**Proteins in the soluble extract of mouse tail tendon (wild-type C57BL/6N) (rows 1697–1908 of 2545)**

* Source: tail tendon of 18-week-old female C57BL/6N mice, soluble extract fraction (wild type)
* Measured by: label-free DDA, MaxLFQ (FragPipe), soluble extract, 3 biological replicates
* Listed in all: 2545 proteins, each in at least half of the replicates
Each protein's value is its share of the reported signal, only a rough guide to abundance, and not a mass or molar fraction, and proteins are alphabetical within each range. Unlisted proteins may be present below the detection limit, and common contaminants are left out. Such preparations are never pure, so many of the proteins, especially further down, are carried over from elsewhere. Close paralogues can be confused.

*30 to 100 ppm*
Acad8 (Isobutyryl-CoA dehydrogenase, mitochondrial) [Q9D7B6]: known location: mitochondrion; Acin1 (Apoptotic chromatin condensation inducer in the nucleus) [Q9JIX8]: known location: nucleus and nucleoplasm; Aco1 (Cytoplasmic aconitate hydratase) [P28271]: known location: cytoplasm and cytosol; Acot13 (Acyl-coenzyme A thioesterase 13) [Q9CQR4]: known location: cytoplasm and cytosol; Adgre5 (Adhesion G protein-coupled receptor E5) [Q9Z0M6]: known location: cell membrane and secreted; Adh7 (All-trans-retinol dehydrogenase [NAD(+)] ADH7) [Q64437]: known location: cytoplasm; Agfg1 (Arf-GAP domain and FG repeat-containing protein 1) [Q8K2K6]: known location: nucleus and cytoplasmic vesicle; Ago2 (Protein argonaute-2) [Q8CJG0]: known location: cytoplasm and p-body; Ahcyl2 (Putative adenosylhomocysteinase 3) [Q68FL4]: known location: cytoplasm and microsome; Aldh3a1 (Aldehyde dehydrogenase, dimeric NADP-preferring) [P47739]: known location: cytoplasm; Ank2 (Ankyrin-2) [Q8C8R3]: known location: cytoplasm and cytoskeleton; Ank3 (Ankyrin-3) [G5E8K5]: known location: cytoplasm and cytoskeleton.
Ano10 (Anoctamin-10) [Q8BH79]: known location: cell membrane; Antxr1 (Anthrax toxin receptor 1) [Q9CZ52]: known location: cell membrane and cell projection; Ap1s1 (AP-1 complex subunit sigma-1A) [P61967]: known location: Golgi and cytoplasmic vesicle membrane; Ap3d1 (AP-3 complex subunit delta-1) [O54774]: known location: cytoplasm and Golgi; Ap3m1 (AP-3 complex subunit mu-1) [Q9JKC8]: known location: Golgi and cytoplasmic vesicle membrane; App (Amyloid-beta precursor protein) [P12023]: known location: cell membrane and membrane; Arfip1 (Arfaptin-1) [G5E8V9]: known location: Golgi; Arhgef7 (Rho guanine nucleotide exchange factor 7) [Q9ES28]: known location: cell junction and focal adhesion; Arl2 (ADP-ribosylation factor-like protein 2) [Q9D0J4]: known location: mitochondrion and cytoplasm; Arl3 (ADP-ribosylation factor-like protein 3) [Q9WUL7]: known location: Golgi and cytoplasm; Arpc5l (Actin-related protein 2/3 complex subunit 5-like protein) [Q9D898]: known location: cytoplasm and cytoskeleton; Asrgl1 (Isoaspartyl peptidase/L-asparaginase) [Q8C0M9]: known location: cytoplasm.
Atad3a (ATPase family AAA domain-containing protein 3A) [Q925I1]: known location: mitochondrion; Atg3 (Ubiquitin-like-conjugating enzyme ATG3) [Q9CPX6]: known location: cytoplasm; Atp13a1 (Endoplasmic reticulum transmembrane helix translocase) [Q9EPE9]: known location: endoplasmic reticulum; Atp1b2 (Sodium/potassium-transporting ATPase subunit beta-2) [P14231]: known location: cell membrane; Atp2a3 (Sarcoplasmic/endoplasmic reticulum calcium ATPase 3) [Q64518]: known location: endoplasmic reticulum and sarcoplasmic reticulum membrane; Atp6ap1 (V-type proton ATPase subunit S1) [Q9R1Q9]: known location: endoplasmic reticulum and cytoplasmic vesicle; Atp6v0a1 (V-type proton ATPase 116 kDa subunit a 1) [Q9Z1G4]: known location: cytoplasmic vesicle and clathrin-coated vesicle membrane; Atp6v1c1 (V-type proton ATPase subunit C 1) [Q9Z1G3]: known location: cytoplasmic vesicle and secretory vesicle; Atxn2l (Ataxin-2-like protein) [Q7TQH0]: known location: membrane and cytoplasm; Bag5 (BAG family molecular chaperone regulator 5) [Q8CI32]; Bcam (Basal cell adhesion molecule) [Q9R069]: known location: cell membrane; Bdh2 (Dehydrogenase/reductase SDR family member 6) [Q8JZV9]: known location: cytoplasm.
Blvra (Biliverdin reductase A) [Q9CY64]: known location: cytoplasm and cytosol; Bmp1 (Bone morphogenetic protein 1) [P98063]: known location: Golgi and secreted; Brcc3 (Lys-63-specific deubiquitinase BRCC36) [P46737]: known location: nucleus and cytoplasm; Ca5b (Carbonic anhydrase 5B, mitochondrial) [Q9QZA0]: known location: mitochondrion; Camk1d (Calcium/calmodulin-dependent protein kinase type 1D) [Q8BW96]: known location: cytoplasm and nucleus; Capza1 (Capping actin protein of muscle Z-line subunit alpha 1) [F6YTY5]; Cbr3 (Carbonyl reductase [NADPH] 3) [Q8K354]: known location: cytoplasm; Ccdc22 (Coiled-coil domain-containing protein 22) [Q9JIG7]: known location: endosome and cytoplasm; Cd68 (Macrosialin) [P31996]: known location: endosome membrane and lysosome; Cdc37 (Hsp90 co-chaperone Cdc37) [Q61081]: known location: cytoplasm; Cdh19 (Cadherin 19, type 2) [E9Q3A7]; Cdk5rap3 (CDK5 regulatory subunit-associated protein 3) [Q99LM2]: known location: endoplasmic reticulum and cytoplasm.
Cfhr2 (Complement factor H-related 2) [F6SEJ8]; Chst14 (Carbohydrate sulfotransferase 14) [Q80V53]: known location: Golgi; Ckmt1 (Creatine kinase U-type, mitochondrial) [P30275]: known location: mitochondrion; Clec3a (C-type lectin domain family 3 member A) [Q9EPW4]: known location: secreted; Col4a1 (Collagen alpha-1(IV) chain) [P02463]: known location: secreted and extracellular space; Cope (Coatomer subunit epsilon) [O89079]: known location: cytoplasm and Golgi; Copg2 (Coatomer subunit gamma-2) [Q9QXK3]: known location: cytoplasm and cytosol; Cops3 (COP9 signalosome complex subunit 3) [O88543]: known location: cytoplasm and nucleus; Copz2 (Coatomer subunit zeta-2) [Q9JHH9]: known location: cytoplasm and cytosol; Cox4i2 (Cytochrome c oxidase subunit 4 isoform 2, mitochondrial) [Q91W29]: known location: mitochondrion; Cox7a2 (Cytochrome c oxidase subunit 7A2, mitochondrial) [P48771]: known location: mitochondrion; Cpn2 (Carboxypeptidase N subunit 2) [Q9DBB9]: known location: secreted.
Cul3 (Cullin-3) [Q9JLV5]: known location: nucleus and Golgi; Cul5 (Cullin-5) [Q9D5V5]: known location: nucleus; Cyp2d22 (Cytochrome P450, family 2, subfamily d, polypeptide 22) [F7BSI7]; Dbnl (Drebrin-like protein) [Q62418]: known location: cytoplasm and cytoskeleton; Dennd10 (DENN domain-containing protein 10) [Q9D8N2]: known location: late endosome; Dhrs4 (Dehydrogenase/reductase SDR family member 4) [Q99LB2]: known location: peroxisome; Diaph1 (Protein diaphanous homolog 1) [O08808]: known location: cell membrane and cell projection; Dnajc1 (DnaJ homolog subfamily C member 1) [Q61712]: known location: endoplasmic reticulum and nucleus; Dnajc25 (DnaJ homolog subfamily C member 25) [A2ALW5]: known location: membrane; Dnm3 (Dynamin-3) [Q8BZ98]: known location: cytoplasm and cytoskeleton; Dock11 (Dedicator of cytokinesis protein 11) [A2AF47]; Drg2 (Developmentally-regulated GTP-binding protein 2) [Q9QXB9]: known location: nucleus and cytoplasm.
Dynlrb1 (Dynein light chain roadblock-type 1) [P62627]: known location: cytoplasm and cytoskeleton; Eif2a (Eukaryotic translation initiation factor 2A) [Q8BJW6]; Eif2s2 (Eukaryotic translation initiation factor 2 subunit 2) [Q99L45]: known location: cytoplasm and cytosol; Eif3k (Eukaryotic translation initiation factor 3 subunit K) [Q9DBZ5]: known location: nucleus and cytoplasm; Eif4g2 (Eukaryotic translation initiation factor 4 gamma 2) [Q62448]; Emc3 (ER membrane protein complex subunit 3) [Q99KI3]: known location: endoplasmic reticulum; Eno3 (Beta-enolase) [P21550]: known location: cytoplasm; Epdr1 (Mammalian ependymin-related protein 1) [Q99M71]: known location: lysosome and secreted; Fam234a (Protein FAM234A) [Q8C0Z1]: known location: membrane; Farsa (Phenylalanine--tRNA ligase alpha subunit) [Q8C0C7]: known location: cytoplasm; Fcho2 (F-BAR domain only protein 2) [Q3UQN2]: known location: membrane and clathrin-coated pit; Fhl3 (Four and a half LIM domains protein 3) [Q9R059]: known location: nucleus and cytoplasm.
Fis1 (Mitochondrial fission 1 protein) [Q9CQ92]: known location: mitochondrion and peroxisome; Fkbp15 (FK506-binding protein 15) [Q6P9Q6]: known location: cytoplasm and cell projection; Fkbp3 (Peptidyl-prolyl cis-trans isomerase FKBP3) [Q62446]: known location: nucleus; Fkbp8 (Peptidyl-prolyl cis-trans isomerase FKBP8) [O35465]: known location: mitochondrion; Flii (Protein flightless-1 homolog) [Q9JJ28]: known location: nucleus and cytoplasm; Fndc3b (Fibronectin type III domain-containing protein 3B) [Q6NWW9]: known location: membrane; Gale (UDP-glucose 4-epimerase) [Q8R059]; Galnt2 (Polypeptide N-acetylgalactosaminyltransferase 2) [Q6PB93]: known location: Golgi and secreted; Gart (Trifunctional purine biosynthetic protein adenosine-3) [Q64737]; Gatm (Glycine amidinotransferase, mitochondrial) [Q9D964]: known location: mitochondrion; Gbf1 (Golgi-specific brefeldin A-resistance guanine nucleotide exchange factor 1) [Q6DFZ1]: known location: Golgi and endoplasmic reticulum; Glul (Glutamine synthetase) [P15105]: known location: cytoplasm and cytosol.
Gmps (GMP synthase [glutamine-hydrolyzing]) [Q3THK7]: known location: cytoplasm and cytosol; Gnai1 (Guanine nucleotide-binding protein G(i) subunit alpha-1) [B2RSH2]: known location: nucleus and cytoplasm; Gps1 (COP9 signalosome complex subunit 1) [Q99LD4]: known location: cytoplasm and nucleus; Grhpr (Glyoxylate reductase/hydroxypyruvate reductase) [Q91Z53]; Gripap1 (GRIP1-associated protein 1) [Q8VD04]: known location: early endosome membrane and recycling endosome membrane; Hebp1 (Heme-binding protein 1) [Q9R257]: known location: cytoplasm; Hpcal1 (Hippocalcin-like protein 1) [P62748]: known location: membrane; Hspa2 (Heat shock-related 70 kDa protein 2) [P17156]: known location: cytoplasm and cytoskeleton; Il6st (Interleukin-6 receptor subunit beta) [Q00560]: known location: cell membrane; Impa1 (Inositol monophosphatase 1) [O55023]: known location: cytoplasm; Ipo5 (Importin-5) [Q8BKC5]: known location: cytoplasm and nucleus; Irgm1 (Immunity-related GTPase family M protein 1) [Q60766]: known location: Golgi and cell membrane.
Itga7 (Integrin alpha-7) [Q61738]: known location: membrane; Itih5 (Inter-alpha-trypsin inhibitor heavy chain H5) [Q8BJD1]: known location: secreted; Klhl41 (Kelch-like protein 41) [A2AUC9]: known location: cytoplasm and cytoskeleton; Ktn1 (Kinectin) [Q61595]: known location: endoplasmic reticulum; Lamtor4 (Ragulator complex protein LAMTOR4) [Q8CF66]: known location: lysosome; Lgals7 (Lectin, galactose binding, soluble 7) [A0ACM8Q212]; Lnpk (Endoplasmic reticulum junction formation protein lunapark) [Q7TQ95]: known location: endoplasmic reticulum; Lrrc47 (Leucine-rich repeat-containing protein 47) [Q505F5]; Lyrm4 (LYR motif-containing protein 4) [Q8K215]: known location: mitochondrion and nucleus; Lyve1 (Lymphatic vessel endothelial hyaluronic acid receptor 1) [Q8BHC0]: known location: membrane; Map1a (Microtubule-associated protein 1A) [Q9QYR6]: known location: cytoplasm and cytoskeleton; Map1s (Microtubule-associated protein 1S) [Q8C052]: known location: nucleus and cytoplasm.
Map2k1 (Dual specificity mitogen-activated protein kinase kinase 1) [P31938]: known location: cytoplasm and cytoskeleton; Mapre1 (Microtubule-associated protein RP/EB family member 1) [Q61166]: known location: cytoplasm and cytoskeleton; Mapt (Microtubule-associated protein tau) [P10637]: known location: cytoplasm and cytosol; Mars1 (Methionine--tRNA ligase, cytoplasmic) [Q68FL6]: known location: cytoplasm and cytosol; Mb (Myoglobin) [P04247]: known location: cytoplasm and sarcoplasm; Mif (Macrophage migration inhibitory factor) [P34884]: known location: secreted and cytoplasm; Mindy1 (Ubiquitin carboxyl-terminal hydrolase MINDY-1) [Q76LS9]; Mpp1 (55 kDa erythrocyte membrane protein) [P70290]: known location: cell membrane and cell projection; Mras (Ras-related protein M-Ras) [O08989]: known location: cell membrane; Mrps34 (Small ribosomal subunit protein mS34) [Q9JIK9]: known location: mitochondrion; Mtnd4 (NADH-ubiquinone oxidoreductase chain 4) [P03911]: known location: mitochondrion; Mybbp1a (Myb-binding protein 1A) [Q7TPV4]: known location: nucleus and nucleolus.
Myoz2 (Myozenin-2) [Q9JJW5]: known location: cytoplasm and myofibril; Ndufa11 (NADH dehydrogenase [ubiquinone] 1 alpha subcomplex subunit 11) [Q9D8B4]: known location: mitochondrion; Neb (Nebulin) [A0A571BF46]; Nlrx1 (NLR family member X1) [Q3TL44]: known location: mitochondrion; Nploc4 (Nuclear protein localization protein 4 homolog) [P60670]: known location: cytoplasm and cytosol; Nras (GTPase NRas) [P08556]: known location: cell membrane and Golgi; Nsfl1c (NSFL1 cofactor p47) [Q9CZ44]: known location: nucleus and Golgi; Nt5c2 (Cytosolic purine 5'-nucleotidase) [Q3V1L4]: known location: cytoplasm and cytosol; Nudt21 (Cleavage and polyadenylation specificity factor subunit 5) [Q9CQF3]: known location: nucleus and cytoplasm; Ola1 (Obg-like ATPase 1) [Q9CZ30]: known location: cytoplasm and nucleus; Ostf1 (Osteoclast-stimulating factor 1) [Q62422]: known location: cytoplasm; Pacsin3 (Protein kinase C and casein kinase II substrate protein 3) [Q99JB8]: known location: cytoplasm and cell membrane.
Pdlim1 (PDZ and LIM domain protein 1) [O70400]: known location: cytoplasm and cytoskeleton; Pex14 (Peroxisomal membrane protein PEX14) [Q9R0A0]: known location: peroxisome; Phpt1 (14 kDa phosphohistidine phosphatase) [Q9DAK9]: known location: cytoplasm; Pitpnb (Phosphatidylinositol transfer protein beta isoform) [P53811]: known location: Golgi and endoplasmic reticulum; Pofut1 (GDP-fucose protein O-fucosyltransferase 1) [Q91ZW2]: known location: endoplasmic reticulum; Por (NADPH--cytochrome P450 reductase) [P37040]: known location: endoplasmic reticulum; Praf2 (PRA1 family protein 2) [Q9JIG8]: known location: endosome membrane; Prps1 (Ribose-phosphate pyrophosphokinase 1) [Q9D7G0]; Prr14 (Proline-rich protein 14) [Q7TPN9]: known location: chromosome and nucleus; Psmd4 (26S proteasome non-ATPase regulatory subunit 4) [O35226]; Psme2 (Proteasome activator complex subunit 2) [P97372]; Ptgr3 (Prostaglandin reductase-3) [Q8BGC4]: known location: peroxisome.
Ptp4a2 (Protein tyrosine phosphatase type IVA 2) [O70274]: known location: cell membrane and early endosome; Rab12 (Ras-related protein Rab-12) [P35283]: known location: recycling endosome membrane and lysosome; Rab32 (Ras-related protein Rab-32) [Q9CZE3]: known location: mitochondrion and cytoplasmic vesicle; Rab8a (Ras-related protein Rab-8A) [P55258]: known location: cell membrane and Golgi; Rad21 (Double-strand-break repair protein rad21 homolog) [Q61550]: known location: nucleus and chromosome; Ranbp1 (Ran-specific GTPase-activating protein) [P34022]; Rap1gds1 (Rap1 GTPase-GDP dissociation stimulator 1) [E9Q912]: known location: cytoplasm and cytosol; Rcn2 (Reticulocalbin-2) [Q8BP92]: known location: endoplasmic reticulum; Rdh11 (Retinol dehydrogenase 11) [Q9QYF1]: known location: endoplasmic reticulum; Rftn2 (Raftlin-2) [Q8CHX7]: known location: cell membrane; Rheb (GTP-binding protein Rheb) [Q921J2]: known location: endomembrane system and lysosome; Rtn2 (Reticulon-2) [O70622]: known location: endoplasmic reticulum and sarcoplasmic reticulum membrane.
Sart3 (Spliceosome associated factor 3, U4/U6 recycling protein) [Q9JLI8]: known location: nucleus and nucleoplasm; Scamp1 (Secretory carrier-associated membrane protein 1) [Q8K021]: known location: Golgi and recycling endosome membrane; Sdcbp (Syntenin-1) [O08992]: known location: cell junction and focal adhesion; Selenbp1 (Methanethiol oxidase) [P17563]: known location: nucleus and cytoplasm; Serpina1e (Alpha-1-antitrypsin 1-5) [Q00898]: known location: secreted; Sirpa (Tyrosine-protein phosphatase non-receptor type substrate 1) [P97797]: known location: membrane; Sirt2 (NAD-dependent protein deacetylase sirtuin-2) [Q8VDQ8]: known location: nucleus and cytoplasm; Slc29a1 (Equilibrative nucleoside transporter 1) [Q9JIM1]: known location: basolateral cell membrane and apical cell membrane; Slc43a1 (Large neutral amino acids transporter small subunit 3) [Q8BSM7]: known location: cell membrane and apical cell membrane; Slc7a5 (Large neutral amino acids transporter small subunit 1) [Q9Z127]: known location: apical cell membrane and cell membrane; Smarcc2 (SWI/SNF complex subunit SMARCC2) [Q6PDG5]: known location: nucleus; Snrpg (Small nuclear ribonucleoprotein G) [P62309]: known location: cytoplasm and cytosol.
Snx27 (Sorting nexin-27) [Q3UHD6]: known location: early endosome membrane and cytoplasm; Sorcs2 (VPS10 domain-containing receptor SorCS2) [Q9EPR5]: known location: cell membrane and cell projection; Spag9 (C-Jun-amino-terminal kinase-interacting protein 4) [Q58A65]: known location: cytoplasm and perinuclear region; Spr (Sepiapterin reductase) [Q64105]: known location: cytoplasm; Srsf9 (Serine/arginine-rich splicing factor 9) [Q9D0B0]: known location: nucleus; Stat6 (Signal transducer and transcription activator 6) [P52633]: known location: cytoplasm and nucleus; Stx8 (Syntaxin-8) [O88983]: known location: membrane; Syne3 (Nesprin-3) [Q4FZC9]: known location: nucleus and rough endoplasmic reticulum; Synpo (Synaptopodin) [Q8CC35]: known location: cytoplasm and cytoskeleton; Tamm41 (Phosphatidate cytidylyltransferase, mitochondrial) [Q3TUH1]: known location: mitochondrion; Tbc1d15 (TBC1 domain family member 15) [Q9CXF4]: known location: cytoplasm; Tbl1xr1 (F-box-like/WD repeat-containing protein TBL1XR1) [Q8BHJ5]: known location: nucleus.
Tdrd3 (Tudor domain-containing protein 3) [Q91W18]: known location: cytoplasm and nucleus; Tgfbr3 (Transforming growth factor beta receptor type 3) [A0A0R4J097]; Tmem63a (Mechanosensitive cation channel TMEM63A) [Q91YT8]: known location: lysosome and early endosome membrane; Tmx2 (Thioredoxin-related transmembrane protein 2) [Q9D710]: known location: endoplasmic reticulum and mitochondrion; Tnni1 (Troponin I, slow skeletal muscle) [Q9WUZ5]; Tom1l2 (TOM1-like protein 2) [Q5SRX1]; Tpt1 (Translationally-controlled tumor protein) [P63028]: known location: cytoplasm; Trap1 (Heat shock protein 75 kDa, mitochondrial) [Q9CQN1]: known location: mitochondrion; Txnrd1 (Thioredoxin reductase 1, cytoplasmic) [Q9JMH6]: known location: cytoplasm; U2af1 (Splicing factor U2AF 35 kDa subunit) [Q9D883]: known location: nucleus; Ufm1 (Ubiquitin-fold modifier 1) [P61961]: known location: nucleus and cytoplasm; Ufsp2 (Ufm1-specific protease 2) [Q99K23]: known location: endoplasmic reticulum and cytoplasm.
Use1 (Vesicle transport protein USE1) [Q9CQ56]: known location: endoplasmic reticulum; Usp7 (Ubiquitin carboxyl-terminal hydrolase 7) [Q6A4J8]: known location: nucleus and cytoplasm; Vamp7 (Vesicle-associated membrane protein 7) [P70280]: known location: cytoplasmic vesicle and secretory vesicle membrane; Vwa8 (von Willebrand factor A domain-containing protein 8) [Q8CC88]: known location: mitochondrion; Wasf2 (Actin-binding protein WASF2) [Q8BH43]: known location: cytoplasm and cytoskeleton; Yars1 (Tyrosine--tRNA ligase, cytoplasmic) [Q91WQ3]: known location: cytoplasm and nucleus; Ykt6 (Synaptobrevin homolog YKT6) [Q9CQW1]: known location: cytoplasm and cytosol; Zbtb20 (Zinc finger and BTB domain-containing protein 20) [Q8K0L9]: known location: nucleus.